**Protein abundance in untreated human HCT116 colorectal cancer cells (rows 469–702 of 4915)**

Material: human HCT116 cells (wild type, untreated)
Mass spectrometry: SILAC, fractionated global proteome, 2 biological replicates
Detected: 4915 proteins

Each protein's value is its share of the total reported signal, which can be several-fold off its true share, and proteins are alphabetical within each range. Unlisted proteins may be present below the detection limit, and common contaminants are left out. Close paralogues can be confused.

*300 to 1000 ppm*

ABHD10
ACADVL
ACTR2
AIMP1
AKR1A1
ALDH1A3
ANP32E
ARCN1
ATAD3A
ATAD3B
BCLAF1
BRIX1
CAPG
CARS1
CCAR2
CDC42
CDV3
CKAP5
CLUH
COPA
CROCC
CTNNA1
CYB5B
CYC1
DBI
DDB1
DDX18
DDX46
DHX30
DNMT1
ELAVL1
FAM3C
FARSA
FARSB
FTSJ3
FXR1
GSR
GTPBP4
H1-0
H3-7
HADHA
HEATR1
HINT1
ITGB4
ITPRID2
JUP
LAP3
LETM1
MAPRE1
METAP2
MTHFD1L
MVP
MYBBP1A
NAT10
NOP58
PABPC4
PAFAH1B2
PAK2
PDCD11
PFAS
PRMT5
PSMC6
PSMD12
PSMD13
PSMD3
PSME3
PUF60
RCC2
RNPEP
RPL18A
RPL28
RPL29
RPL32
RPL35
RPS27
RRBP1
SDHA
SEPTIN2
SF1
SF3A3
SLC25A5
SMARCA5
SMC1A
SMC3
SRSF2
STMN1
STOML2
SUGT1
TBCA
TCOF1
TES
THRAP3
TXNL1
U2AF1
UBE2L3
UPF1
UQCRC1
VAPA
XRN2
YWHAH

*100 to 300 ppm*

ACAT1
ACSL3
ACSL5
ADAR
ADH5
ADIRF
ADSL
ANXA6
AP2B1
API5
ATP5PD
ATP6V1A
BAG3
BUB3
CALU
CAPN1
CD44
CDC5L
CNDP2
COPG1
COTL1
COX5A
CTNND1
CYB5R3
DCTPP1
DDOST
DDX1
DDX17
DDX24
DDX42
DDX47
DIAPH1
DKC1
DSG2
DSP
DSTN
DUT
EBNA1BP2
EDC4
EIF1
EIF3H
EIF6
ELAC2
ELOB
ELOC
EPHA2
ETFA
ETFB
G6PD
GEMIN5
GFPT1
GLG1
GLO1
GNL3
GRPEL1
GRSF1
GSTO1
HARS1
HDLBP
HNRNPA0
HNRNPAB
HNRNPH3
HSD17B4
IPO7
ISYNA1
KHDRBS1
LARS1
LASP1
LIMA1
LONP1
LUC7L2
LUC7L3
MSH6
MTHFD2
NAMPT
NAXE
NSUN2
NUTF2
PALLD
PCMT1
PLS3
PPID
PSMA6
PSMB1
PSMB2
PSMD6
PSME1
PYCR1
RAB10
RAC1
RBM14
RBP1
RPA1
RPL35A
RPS10-NUDT3
RPS26/RPS26P11
RRM1
RRM2
RRP12
S100A10
S100A11
SARNP
SLC2A1
SMS
SNRPD1
SNRPD2
SNU13
SON
SORD
SRP72
SRRT
SRSF6
SUB1
SUMO2
TJP1
TMSB4X
TOMM22
TOMM40
TOMM70
TOP2A
TPM3
TRIM25
TTLL12
TUBB2A
TUBB3
TXNDC5
UBE2I
UBQLN1
USO1
USP7
WARS1
WDHD1
WDR43
ZYX